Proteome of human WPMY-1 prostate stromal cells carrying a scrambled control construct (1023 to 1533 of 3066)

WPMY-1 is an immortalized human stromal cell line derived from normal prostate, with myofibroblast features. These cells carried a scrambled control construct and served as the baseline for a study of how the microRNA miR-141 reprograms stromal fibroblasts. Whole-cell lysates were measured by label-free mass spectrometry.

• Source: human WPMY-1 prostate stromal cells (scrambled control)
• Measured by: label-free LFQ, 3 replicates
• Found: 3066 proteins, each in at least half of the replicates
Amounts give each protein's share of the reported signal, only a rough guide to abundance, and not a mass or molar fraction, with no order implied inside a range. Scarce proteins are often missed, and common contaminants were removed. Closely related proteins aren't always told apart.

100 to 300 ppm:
Gene name	Description
ACACA	Acetyl-CoA carboxylase 1
ACAD9	Complex I assembly factor ACAD9, mitochondrial
ADSS2	Adenylosuccinate synthetase isozyme 2
ARPC1A	Actin-related protein 2/3 complex subunit 1A
BAG2	BAG family molecular chaperone regulator 2
BID	BH3-interacting domain death agonist
BOLA2	BolA-like protein 2
BZW2	eIF5-mimic protein 1
CARM1	Histone-arginine methyltransferase CARM1
CLTA	Clathrin light chain A
COL6A1	Collagen alpha-1(VI) chain
COLGALT1	Procollagen galactosyltransferase 1
COPS2	COP9 signalosome complex subunit 2
COX5A	Cytochrome c oxidase subunit 5A, mitochondrial
COX6A1	Cytochrome c oxidase subunit 6A1, mitochondrial
CPNE3	Copine-3
CRKL	Crk-like protein
CUL2	Cullin-2
CYB5B	Cytochrome b5 type B
DDT/DDTL	D-dopachrome decarboxylase
DDX42	ATP-dependent RNA helicase DDX42
DFFA	DNA fragmentation factor subunit alpha
DLD	Dihydrolipoyl dehydrogenase, mitochondrial
DRG1	Developmentally-regulated GTP-binding protein 1
DUT	Deoxyuridine 5'-triphosphate nucleotidohydrolase, mitochondrial
ELAC2	Zinc phosphodiesterase ELAC protein 2
ENSA	Alpha-endosulfine
ERLIN1	Erlin-1
FAM162A	Protein FAM162A
FLII	Protein flightless-1 homolog
GBF1	Golgi-specific brefeldin A-resistance guanine nucleotide exchange factor 1
GET3	ATPase GET3
GFM1	Elongation factor G, mitochondrial
GLOD4	Glyoxalase domain-containing protein 4
GRSF1	G-rich sequence factor 1
GTPBP4	GTP-binding protein 4
HAT1	Histone acetyltransferase type B catalytic subunit
HDAC1	Histone deacetylase 1
HEXB	Beta-hexosaminidase subunit beta
HLA-B	HLA class I histocompatibility antigen, B alpha chain
HMBS	Porphobilinogen deaminase
HMGB3	High mobility group protein B3
HSD17B12	Very-long-chain 3-oxoacyl-CoA reductase
HSDL2	Hydroxysteroid dehydrogenase-like protein 2
IGF2BP3	Insulin-like growth factor 2 mRNA-binding protein 3
IK	Protein Red
INF2	Inverted formin-2
KLC1	Kinesin light chain 1
KRT18	Keratin, type I cytoskeletal 18
KTN1	Kinectin
LGALS3	Galectin-3
LRRC47	Leucine-rich repeat-containing protein 47
MAGED2	Melanoma-associated antigen D2
MAT2B	Methionine adenosyltransferase 2 subunit beta
MGST1	Microsomal glutathione S-transferase 1
MOGS	Mannosyl-oligosaccharide glucosidase
MYO1B	Unconventional myosin-Ib
NAA10	N-alpha-acetyltransferase 10
NIFK	MKI67 FHA domain-interacting nucleolar phosphoprotein
NNMT	Nicotinamide N-methyltransferase
NOL6	Nucleolar protein 6
NQO1	NAD(P)H dehydrogenase [quinone] 1
NUP155	Nuclear pore complex protein Nup155
NUP205	Nuclear pore complex protein Nup205
NUTF2	Nuclear transport factor 2
OXCT1	Succinyl-CoA:3-ketoacid coenzyme A transferase 1, mitochondrial
PARVA	Alpha-parvin
PBDC1	Protein PBDC1
PDXK	Pyridoxal kinase
PEPD	Xaa-Pro dipeptidase
PFDN6	Prefoldin subunit 6
PICALM	Phosphatidylinositol-binding clathrin assembly protein
PMPCA	Mitochondrial-processing peptidase subunit alpha
POLE3	DNA polymerase epsilon subunit 3
PPP2R2A	Serine/threonine-protein phosphatase 2A 55 kDa regulatory subunit B alpha isoform
PPT1	Palmitoyl-protein thioesterase 1
PSMB3	Proteasome subunit beta type-3
PSMD8	26S proteasome non-ATPase regulatory subunit 8
PTGR1	Prostaglandin reductase 1
RAB1A	Ras-related protein Rab-1A
RAD50	DNA repair protein RAD50
RAI14	Ankycorbin
REXO2	Oligoribonuclease, mitochondrial
RFC4	Replication factor C subunit 4
RHOG	Rho-related GTP-binding protein RhoG
RNPEP	Aminopeptidase B
RNPS1	RNA-binding protein with serine-rich domain 1
RPA2	Replication protein A 32 kDa subunit
RPL18A	Large ribosomal subunit protein eL20
RRP12	RRP12-like protein
RSU1	Ras suppressor protein 1
S100A13	Protein S100-A13
SARNP	SAP domain-containing ribonucleoprotein
SCP2	Sterol carrier protein 2
SEC16A	Protein transport protein Sec16A
SEC23IP	SEC23-interacting protein
SLC25A13	Electrogenic aspartate/glutamate antiporter SLC25A13, mitochondrial
SLC25A24	Mitochondrial adenyl nucleotide antiporter SLC25A24
SNRNP40	U5 small nuclear ribonucleoprotein 40 kDa protein
SRP14	Signal recognition particle 14 kDa protein
SRSF10/SRSF12	Serine/arginine-rich splicing factor 10
STAT1	Signal transducer and activator of transcription 1-alpha/beta
STAT3	Signal transducer and activator of transcription 3
SUPT5H	Transcription elongation factor SPT5
SUPT6H	Transcription elongation factor SPT6
TJP2	Tight junction protein 2
TMOD3	Tropomodulin-3
TMSB10	Thymosin beta-10
TNKS1BP1	182 kDa tankyrase-1-binding protein
TOMM22	Mitochondrial import receptor subunit TOM22 homolog
TRIO	Triple functional domain protein
TRMT6	tRNA (adenine(58)-N(1))-methyltransferase non-catalytic subunit TRM6
TSN	Translin
TXNDC17	Thioredoxin domain-containing protein 17
U2SURP	U2 snRNP-associated SURP motif-containing protein
UBXN1	UBX domain-containing protein 1
UNC45A	Protein unc-45 homolog A
UROD	Uroporphyrinogen decarboxylase
VAPB	Vesicle-associated membrane protein-associated protein B/C
VPS26A	Vacuolar protein sorting-associated protein 26A
WDR12	Ribosome biogenesis protein WDR12
WDR5	WD repeat-containing protein 5
XPO5	Exportin-5
ZFR	Zinc finger RNA-binding protein

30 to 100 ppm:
Gene	Protein
AASDHPPT	L-aminoadipate-semialdehyde dehydrogenase-phosphopantetheinyl transferase
ACAA2	3-ketoacyl-CoA thiolase, mitochondrial
ACSL3	Fatty acid CoA ligase Acsl3
ADI1	Acireductone dioxygenase
AGPS	Alkyldihydroxyacetonephosphate synthase, peroxisomal
AHCYL1	S-adenosylhomocysteine hydrolase-like protein 1
AIMP2	Aminoacyl tRNA synthase complex-interacting multifunctional protein 2
AIP	AH receptor-interacting protein
AP1B1	AP-1 complex subunit beta-1
AP1M1	AP-1 complex subunit mu-1
AP2A2	AP-2 complex subunit alpha-2
AP3B1	AP-3 complex subunit beta-1
AP3D1	AP-3 complex subunit delta-1
AP3M1	AP-3 complex subunit mu-1
APEH	Acylamino-acid-releasing enzyme
ARHGEF1	Rho guanine nucleotide exchange factor 1
ARL1	ADP-ribosylation factor-like protein 1
ARL3	ADP-ribosylation factor-like protein 3
ARPC3	Actin-related protein 2/3 complex subunit 3
ARPC5	Actin-related protein 2/3 complex subunit 5
ARPC5L	Actin-related protein 2/3 complex subunit 5-like protein
ASPH	Aspartyl/asparaginyl beta-hydroxylase
ATAD2	ATPase family AAA domain-containing protein 2
ATAD3A	ATPase family AAA domain-containing protein 3A
ATG3	Ubiquitin-like-conjugating enzyme ATG3
ATP5F1C	ATP synthase F(1) complex subunit gamma, mitochondrial
ATP5MF	ATP synthase F(0) complex subunit f, mitochondrial
ATP5MG	ATP synthase F(0) complex subunit g, mitochondrial
ATP5PB	ATP synthase peripheral stalk subunit b, mitochondrial
ATP6V1B2	V-type proton ATPase subunit B, brain isoform
ATXN10	Ataxin-10
BAX	Apoptosis regulator BAX
BAZ1B	Tyrosine-protein kinase BAZ1B
BCAP31	B-cell receptor-associated protein 31
BIN1	Myc box-dependent-interacting protein 1
BPNT1	3'(2'),5'-bisphosphate nucleotidase 1
BROX	BRO1 domain-containing protein BROX
BTF3L4	Transcription factor BTF3 homolog 4
CAPG	Macrophage-capping protein
CAPN1	Calpain-1 catalytic subunit
CARHSP1	Calcium-regulated heat-stable protein 1
CARS1	Cysteine--tRNA ligase, cytoplasmic
CAT	Catalase
CBX1	Chromobox protein homolog 1
CCAR1	Cell division cycle and apoptosis regulator protein 1
CCDC124	Coiled-coil domain-containing protein 124
CCDC6	Coiled-coil domain-containing protein 6
CCDC86	Coiled-coil domain-containing protein 86
CCNB1	G2/mitotic-specific cyclin-B1
CD81	CD81 antigen
CDH2	Cadherin-2
CDK2	Cyclin-dependent kinase 2
CEBPZ	CCAAT/enhancer-binding protein zeta
CELF1	CUGBP Elav-like family member 1
CFL2	Cofilin-2
CHCHD3	MICOS complex subunit MIC19
CHERP	Calcium homeostasis endoplasmic reticulum protein
CHMP4B	Charged multivesicular body protein 4b
CHORDC1	Cysteine and histidine-rich domain-containing protein 1
CHTOP	Chromatin target of PRMT1 protein
CIAPIN1	Anamorsin
CIRBP	Cold-inducible RNA-binding protein
CLINT1	Clathrin interactor 1
CLPTM1L	Lipid scramblase CLPTM1L
CNOT1	CCR4-NOT transcription complex subunit 1
CNP	2',3'-cyclic-nucleotide 3'-phosphodiesterase
CNPY2	Protein canopy homolog 2
COL12A1	Collagen alpha-1(XII) chain
COL5A1	Collagen alpha-1(V) chain
COPS6	COP9 signalosome complex subunit 6
COPS8	COP9 signalosome complex subunit 8
CORO1B	Coronin-1B
COX5B	Cytochrome c oxidase subunit 5B, mitochondrial
CPOX	Oxygen-dependent coproporphyrinogen-III oxidase, mitochondrial
CPSF3	Cleavage and polyadenylation specificity factor subunit 3
CPSF7	Cleavage and polyadenylation specificity factor subunit 7
CRIP2	Cysteine-rich protein 2
CRTAP	Cartilage-associated protein
CSK	Tyrosine-protein kinase CSK
CSNK2A2	Casein kinase II subunit alpha'
CSRP2	Cysteine and glycine-rich protein 2
CSTF1	Cleavage stimulation factor subunit 1
CTNNBL1	Beta-catenin-like protein 1
CTSA	Lysosomal protective protein
CTSC	Dipeptidyl peptidase 1
CUL1	Cullin-1
CUL4B	Cullin-4B
CUTA	Protein CutA
CWC27	Spliceosome-associated protein CWC27 homolog
CYFIP1	Cytoplasmic FMR1-interacting protein 1
CYRIB	CYFIP-related Rac1 interactor B
DCTPP1	dCTP pyrophosphatase 1
DDAH1	N(G),N(G)-dimethylarginine dimethylaminohydrolase 1
DDX23	Probable ATP-dependent RNA helicase DDX23
DDX27	Probable ATP-dependent RNA helicase DDX27
DDX47	Probable ATP-dependent RNA helicase DDX47
DDX50	ATP-dependent RNA helicase DDX50
DENR	Density-regulated protein
DHFR	Dihydrofolate reductase
DIABLO	Diablo IAP-binding mitochondrial protein
DLAT	Dihydrolipoyllysine-residue acetyltransferase component of pyruvate dehydrogenase complex, mitochondrial
DLST	Dihydrolipoyllysine-residue succinyltransferase component of 2-oxoglutarate dehydrogenase complex, mitochondrial
DNAJA3	DnaJ homolog subfamily A member 3, mitochondrial
DNAJB1	DnaJ homolog subfamily B member 1
DNAJB11	DnaJ homolog subfamily B member 11
DNAJB4	DnaJ homolog subfamily B member 4
DNAJC2	DnaJ homolog subfamily C member 2
DNAJC3	DnaJ homolog subfamily C member 3
DNMBP	Dynamin-binding protein
DPP3	Dipeptidyl peptidase 3
DPY30	Protein dpy-30 homolog
DTYMK	Thymidylate kinase
DYNC1LI1	Cytoplasmic dynein 1 light intermediate chain 1
DYNLRB1/DYNLRB2	Dynein light chain roadblock-type 1
EBNA1BP2	Probable rRNA-processing protein EBP2
ECE1	Endothelin-converting enzyme 1
EEA1	Early endosome antigen 1
EIF2AK2	Interferon-induced, double-stranded RNA-activated protein kinase
EIF4A2	Eukaryotic initiation factor 4A-II
EIF4E	Eukaryotic translation initiation factor 4E
EIF4E2	Eukaryotic translation initiation factor 4E type 2
EMG1	Ribosomal RNA small subunit methyltransferase NEP1
EML4	Echinoderm microtubule-associated protein-like 4
ENAH	Protein enabled homolog
ENO2	Gamma-enolase
EPHA2	Ephrin type-A receptor 2
ERGIC1	Endoplasmic reticulum-Golgi intermediate compartment protein 1
EXOSC10	Exosome complex component 10
FAHD1	Oxaloacetate tautomerase FAHD1, mitochondrial
FAM114A1	Protein NOXP20
FIP1L1	Pre-mRNA 3'-end-processing factor FIP1
FKBP11	Peptidyl-prolyl cis-trans isomerase FKBP11
FTSJ3	pre-rRNA 2'-O-ribose RNA methyltransferase FTSJ3
FXR2	RNA-binding protein FXR2
GALNT2	Polypeptide N-acetylgalactosaminyltransferase 2
GAPVD1	GTPase-activating protein and VPS9 domain-containing protein 1
GATAD2B	Transcriptional repressor p66-beta
GIGYF2	GRB10-interacting GYF protein 2
GLG1	Golgi apparatus protein 1
GMPPB	Mannose-1-phosphate guanylyltransferase catalytic subunit beta
GNAS	Guanine nucleotide-binding protein G(s) subunit alpha isoforms short
GNG12	Guanine nucleotide-binding protein G(I)/G(S)/G(O) subunit gamma-12
GNL3	Guanine nucleotide-binding protein-like 3
GNS	N-acetylglucosamine-6-sulfatase
GOLGB1	Golgin subfamily B member 1
GORASP2	Golgi reassembly-stacking protein 2
GPD2	Glycerol-3-phosphate dehydrogenase, mitochondrial
GRWD1	Glutamate-rich WD repeat-containing protein 1
GSR	Glutathione reductase, mitochondrial
GSTM1/GSTM4	Glutathione S-transferase Mu 1
GTF2F1	General transcription factor IIF subunit 1
HADH	Hydroxyacyl-coenzyme A dehydrogenase, mitochondrial
HBS1L	HBS1-like protein
HEBP1	Heme-binding protein 1
HIBADH	3-hydroxyisobutyrate dehydrogenase, mitochondrial
HK2	Hexokinase-2
HTATSF1	17S U2 SnRNP complex component HTATSF1
IDH1	Isocitrate dehydrogenase [NADP] cytoplasmic
IDH2	Isocitrate dehydrogenase [NADP], mitochondrial
IDH3A	Isocitrate dehydrogenase [NAD] subunit alpha, mitochondrial
IDH3B	Isocitrate dehydrogenase [NAD] subunit beta, mitochondrial
IGF2BP1	Insulin-like growth factor 2 mRNA-binding protein 1
IMPDH1	Inosine-5'-monophosphate dehydrogenase 1
IPO9	Importin-9
ITGA2	Integrin alpha-2
KIF11	Kinesin-like protein KIF11
KIF2C	Kinesin-like protein KIF2C
KIF4A	Chromosome-associated kinesin KIF4A
LAMC1	Laminin subunit gamma-1
LETM1	Mitochondrial proton/calcium exchanger protein
LRPAP1	Alpha-2-macroglobulin receptor-associated protein
LRRFIP1	Leucine-rich repeat flightless-interacting protein 1
LSM2	U6 snRNA-associated Sm-like protein LSm2
LSS	Lanosterol synthase
LUZP1	Leucine zipper protein 1
M6PR	Cation-dependent mannose-6-phosphate receptor
MAP2K3	Dual specificity mitogen-activated protein kinase kinase 3
MAP7D1	MAP7 domain-containing protein 1
MARCKS	Myristoylated alanine-rich C-kinase substrate
MAVS	Mitochondrial antiviral-signaling protein
MBOAT7	Membrane-bound acylglycerophosphatidylinositol O-acyltransferase MBOAT7
MDC1	Mediator of DNA damage checkpoint protein 1
ME2	NAD-dependent malic enzyme, mitochondrial
MLEC	Malectin
MMS19	MMS19 nucleotide excision repair protein homolog
MPHOSPH10	U3 small nucleolar ribonucleoprotein protein MPP10
MRE11	Double-strand break repair protein MRE11
MRI1	Methylthioribose-1-phosphate isomerase
MRPS27	Small ribosomal subunit protein mS27
MTDH	Protein LYRIC
MYG1	MYG1 exonuclease
NAA50	N-alpha-acetyltransferase 50
NAE1	NEDD8-activating enzyme E1 regulatory subunit
NCAPG	Condensin complex subunit 3
NCEH1	Neutral cholesterol ester hydrolase 1
NCKAP1	Nck-associated protein 1
NCLN	BOS complex subunit NCLN
NDUFA8	NADH dehydrogenase [ubiquinone] 1 alpha subcomplex subunit 8
NDUFA9	NADH dehydrogenase [ubiquinone] 1 alpha subcomplex subunit 9, mitochondrial
NDUFAB1	Acyl carrier protein, mitochondrial
NDUFAF2	NADH dehydrogenase [ubiquinone] 1 alpha subcomplex assembly factor 2
NDUFB10	NADH dehydrogenase [ubiquinone] 1 beta subcomplex subunit 10
NDUFS2	NADH dehydrogenase [ubiquinone] iron-sulfur protein 2, mitochondrial
NDUFS3	NADH dehydrogenase [ubiquinone] iron-sulfur protein 3, mitochondrial
NDUFV1	NADH dehydrogenase [ubiquinone] flavoprotein 1, mitochondrial
NECAP2	Adaptin ear-binding coat-associated protein 2
NFIC	Nuclear factor 1 C-type
NHP2	H/ACA ribonucleoprotein complex subunit 2
NIT2	Omega-amidase NIT2
NMT1	Glycylpeptide N-tetradecanoyltransferase 1
NOL11	Nucleolar protein 11
NRBP1	Nuclear receptor-binding protein
NRDC	Nardilysin
NSDHL	Sterol-4-alpha-carboxylate 3-dehydrogenase, decarboxylating
NT5E	5'-nucleotidase
NTMT1	N-terminal Xaa-Pro-Lys N-methyltransferase 1
NUCB1	Nucleobindin-1
NUCB2	Nucleobindin-2
NUP133	Nuclear pore complex protein Nup133
NUP153	Nuclear pore complex protein Nup153
NUP160	Nuclear pore complex protein Nup160
NUP88	Nuclear pore complex protein Nup88
NUP98	Nuclear pore complex protein Nup98-Nup96
NXF1	Nuclear RNA export factor 1
OGA	Protein O-GlcNAcase
OGDH	2-oxoglutarate dehydrogenase complex component E1
OPA1	Dynamin-like GTPase OPA1, mitochondrial
OSBP	Oxysterol-binding protein 1
PABPN1	Polyadenylate-binding protein 2
PAFAH1B3	Platelet-activating factor acetylhydrolase IB subunit alpha1
PCYOX1	Prenylcysteine oxidase 1
PDCD10	Programmed cell death protein 10
PFDN4	Prefoldin subunit 4
PFKL	ATP-dependent 6-phosphofructokinase, liver type
PFKM	ATP-dependent 6-phosphofructokinase, muscle type
PGM3	Phosphoacetylglucosamine mutase
PIN1	Peptidyl-prolyl cis-trans isomerase NIMA-interacting 1
PMPCB	Mitochondrial-processing peptidase subunit beta
PNPT1	Polyribonucleotide nucleotidyltransferase 1, mitochondrial
POLA1	DNA polymerase alpha catalytic subunit
POLD1	DNA polymerase delta catalytic subunit
POLDIP2	Polymerase delta-interacting protein 2
POLR1C	DNA-directed RNA polymerases I and III subunit RPAC1
POLR2A	DNA-directed RNA polymerase II subunit RPB1
POR	NADPH--cytochrome P450 reductase
PPA2	Inorganic pyrophosphatase 2, mitochondrial
PPAT	Amidophosphoribosyltransferase
PPFIBP1	Liprin-beta-1
PPP1R12A	Protein phosphatase 1 regulatory subunit 12A
PPP1R14B	Protein phosphatase 1 regulatory subunit 14B
PPP1R18	Phostensin
PPP1R7	Protein phosphatase 1 regulatory subunit 7
PPP2R5D	Serine/threonine-protein phosphatase 2A 56 kDa regulatory subunit delta isoform
PPP5C	Serine/threonine-protein phosphatase 5
PPP6R3	Serine/threonine-protein phosphatase 6 regulatory subunit 3
PQBP1	Polyglutamine-binding protein 1
PRPF3	U4/U6 small nuclear ribonucleoprotein Prp3
PRPF31	U4/U6 small nuclear ribonucleoprotein Prp31
PRPF40A	Pre-mRNA-processing factor 40 homolog A
PRPF6	Pre-mRNA-processing factor 6
PRPS1	Ribose-phosphate pyrophosphokinase 1
PRPSAP2	Phosphoribosyl pyrophosphate synthase-associated protein 2
PRRC1	Protein PRRC1
PSAP	Prosaposin
PSMB2	Proteasome subunit beta type-2
PSMD10	26S proteasome non-ATPase regulatory subunit 10
PSPC1	Paraspeckle component 1
PTGES2	Prostaglandin E synthase 2
PUM3	Pumilio homolog 3
PWP2	Periodic tryptophan protein 2 homolog
PYCR1	Pyrroline-5-carboxylate reductase 1, mitochondrial
RAB18	Ras-related protein Rab-18
RAB21	Ras-related protein Rab-21
RAB3B	Ras-related protein Rab-3B
RAB3GAP1	Rab3 GTPase-activating protein catalytic subunit
RAE1	mRNA export factor RAE1
RANBP3	Ran-binding protein 3
RAP1B/RAP1BL	Ras-related protein Rap-1b
RAP1GDS1	Rap1 GTPase-GDP dissociation stimulator 1
RAVER1	Ribonucleoprotein PTB-binding 1
RBM10	RNA-binding protein 10
RBM25	RNA-binding protein 25
RBM4	RNA-binding protein 4
RCN2	Reticulocalbin-2
RFC2	Replication factor C subunit 2
RFC5	Replication factor C subunit 5
RHEB	GTP-binding protein Rheb
RHOC	Rho-related GTP-binding protein RhoC
RNF20	E3 ubiquitin-protein ligase BRE1A
RNF40	E3 ubiquitin-protein ligase BRE1B
RPA3	Replication protein A 14 kDa subunit
RPRD1B	Regulation of nuclear pre-mRNA domain-containing protein 1B
RRP1B	Ribosomal RNA processing protein 1 homolog B
RRP9	U3 small nucleolar RNA-interacting protein 2
RRS1	Ribosome biogenesis regulatory protein homolog
SAR1B	Small COPII coat GTPase SAR1B
SART1	U4/U6.U5 tri-snRNP-associated protein 1
SCAMP3	Secretory carrier-associated membrane protein 3
SDHB	Succinate dehydrogenase [ubiquinone] iron-sulfur subunit, mitochondrial
SEC24D	Protein transport protein Sec24D
SEC63	Translocation protein SEC63 homolog
SEPTIN10	Septin-10
SEPTIN8	Septin-8
SERPINB2	Plasminogen activator inhibitor 2
SF3A2	Splicing factor 3A subunit 2
SF3B4	Splicing factor 3B subunit 4
SKIC8	Superkiller complex protein 8
SLC2A1	Solute carrier family 2, facilitated glucose transporter member 1
SLIRP	SRA stem-loop-interacting RNA-binding protein, mitochondrial
SMAP	Small acidic protein
SMARCC1	SWI/SNF complex subunit SMARCC1
SMARCE1	SWI/SNF-related matrix-associated actin-dependent regulator of chromatin subfamily E member 1
SMCHD1	Structural maintenance of chromosomes flexible hinge domain-containing protein 1
SMTN	Smoothelin
SNW1	SNW domain-containing protein 1
SNX2	Sorting nexin-2
SNX5	Sorting nexin-5
SNX6	Sorting nexin-6
SON	Protein SON
SRI	Sorcin
SRP54	Signal recognition particle subunit SRP54
SRP9	Signal recognition particle 9 kDa protein
SRPRA	Signal recognition particle receptor subunit alpha
SRSF11	Serine/arginine-rich splicing factor 11
SSR1	Translocon-associated protein subunit alpha
STK24	Serine/threonine-protein kinase 24
STT3A	Dolichyl-diphosphooligosaccharide--protein glycosyltransferase subunit STT3A
STT3B	Dolichyl-diphosphooligosaccharide--protein glycosyltransferase subunit STT3B
STXBP1	Syntaxin-binding protein 1
SUCLG1	Succinate--CoA ligase [ADP/GDP-forming] subunit alpha, mitochondrial
SUMO1	Small ubiquitin-related modifier 1
SYAP1	Synapse-associated protein 1
SYNE1	Nesprin-1
TAX1BP3	Tax1-binding protein 3
TBL1XR1	F-box-like/WD repeat-containing protein TBL1XR1
TBL3	Transducin beta-like protein 3
TCEA1	Transcription elongation factor A protein 1
TCERG1	Transcription elongation regulator 1
THOC3	THO complex subunit 3
TIMM44	Mitochondrial import inner membrane translocase subunit TIM44
TM9SF3	Transmembrane 9 superfamily member 3
TM9SF4	Transmembrane 9 superfamily member 4
TMED7	Transmembrane emp24 domain-containing protein 7
TMSB4X	Thymosin beta-4
TMX1	Thioredoxin-related transmembrane protein 1
TMX3	Protein disulfide-isomerase TMX3
TNPO3	Transportin-3
TOR1AIP2	Torsin-1A-interacting protein 2
TRA2A	Transformer-2 protein homolog alpha
TRIP6	Thyroid receptor-interacting protein 6
TRIR	Telomerase RNA component interacting RNase
TRMT10C	tRNA methyltransferase 10 homolog C
TRMT112	Multifunctional methyltransferase subunit TRM112-like protein
TRMT61A	tRNA (adenine(58)-N(1))-methyltransferase catalytic subunit TRMT61A
TSFM	Elongation factor Ts, mitochondrial
TSR1	Pre-rRNA-processing protein TSR1 homolog
TTC1	Tetratricopeptide repeat protein 1
TUBG1/TUBG2	Tubulin gamma-1 chain
UACA	Uveal autoantigen with coiled-coil domains and ankyrin repeats
UBA5	Ubiquitin-like modifier-activating enzyme 5
UBE2A	Ubiquitin-conjugating enzyme E2 A
UBE2O	(E3-independent) E2 ubiquitin-conjugating enzyme
UBE2S	Ubiquitin-conjugating enzyme E2 S
UBE2V1	Ubiquitin-conjugating enzyme E2 variant 1
UBE2V2	Ubiquitin-conjugating enzyme E2 variant 2
UCK2	Uridine-cytidine kinase 2
UFD1	Ubiquitin recognition factor in ER-associated degradation protein 1
UQCRB	Cytochrome b-c1 complex subunit 7
UQCRFS1	Cytochrome b-c1 complex subunit Rieske, mitochondrial
UQCRH/UQCRHL	Cytochrome b-c1 complex subunit 6, mitochondrial
USP9X	Ubiquitin carboxyl-terminal hydrolase 9X
UTP4	U3 small nucleolar RNA-associated protein 4 homolog
VAMP2	Vesicle-associated membrane protein 2
VBP1	Prefoldin subunit 3
VPS4B	Vacuolar protein sorting-associated protein 4B
VTA1	Vacuolar protein sorting-associated protein VTA1 homolog
WDR36	WD repeat-containing protein 36
WDR75	WD repeat-containing protein 75
XPNPEP1	Xaa-Pro aminopeptidase 1
XPOT	Exportin-T
YKT6	Synaptobrevin homolog YKT6
ZC3H14	Zinc finger CCCH domain-containing protein 14
ZC3H15	Zinc finger CCCH domain-containing protein 15
ZC3HAV1	Zinc finger CCCH-type antiviral protein 1
ZNF207	BUB3-interacting and GLEBS motif-containing protein ZNF207
ZPR1	Zinc finger protein ZPR1
ZW10	Centromere/kinetochore protein zw10 homolog